## mrps-25 – Small ribosomal subunit protein mS25 in Caenorhabditis elegans [Q9N361]

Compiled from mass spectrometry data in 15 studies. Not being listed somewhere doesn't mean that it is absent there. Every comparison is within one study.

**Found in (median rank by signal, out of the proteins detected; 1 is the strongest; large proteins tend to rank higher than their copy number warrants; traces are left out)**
L4 larva	no. 1300 of 6000 (1 study)
young adult	no. 1400 of 5200 (2 studies, 990 to 1700)
gonad	no. 1200 of 2500 (1 study)
whole body	no. 1900 of 5200 (6 studies, 1200 to 3100)
whole organism	no. 2200 of 4500 (3 studies, 2200 to 2300)
whole animal	no. 2400 of 5000 (3 studies, 1900 to 2500)

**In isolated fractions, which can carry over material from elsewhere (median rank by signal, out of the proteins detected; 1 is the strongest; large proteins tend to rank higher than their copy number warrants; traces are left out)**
L4 larva, mitochondria	no. 1300 of 5900 (1 study)

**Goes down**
day 15 vs day 1 of adulthood, wild type — whole adult C. elegans worms — 1.8-fold (n=4)

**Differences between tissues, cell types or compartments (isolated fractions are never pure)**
gonad vs intestine, single-worm tissue — Caenorhabditis elegans — 6.3-fold higher (n=6)